Staphylococcus aureus SAOUHSC_02402 (Mannitol-specific phosphotransferase enzyme IIA component)

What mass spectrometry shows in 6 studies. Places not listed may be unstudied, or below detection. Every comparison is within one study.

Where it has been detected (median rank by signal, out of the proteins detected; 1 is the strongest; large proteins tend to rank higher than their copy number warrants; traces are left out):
  cultured cells	rank 630 of 1600 (4 studies, 360 to 820)

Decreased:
  ciprofloxacin-resistant Staphylococcus aureus (strain NCTC 8325 background) vs ciprofloxacin-sensitive Staphylococcus aureus (strain NCTC 8325 background) | ciprofloxacin-resistant vs ciprofloxacin-sensitive strain, both in TSB medium | 2.3× (n=3)
  Staphylococcus aureus USA300 JE2 strains grown in Mueller-Hinton broth | monensin-resistant mutant 2 vs susceptible parent strain | 1.7× (n=2)
  Staphylococcus aureus USA300 JE2 strains grown in Mueller-Hinton broth | monensin-resistant mutant 4 vs susceptible parent strain | 3.5× (n=2)

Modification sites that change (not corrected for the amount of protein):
  S75 phosphorylation (Q2FW97): Staphylococcus aureus NCTC 8325 cells | acidic pH 5.5 vs pH 7.4, wild type | 2.8× lower (n=4)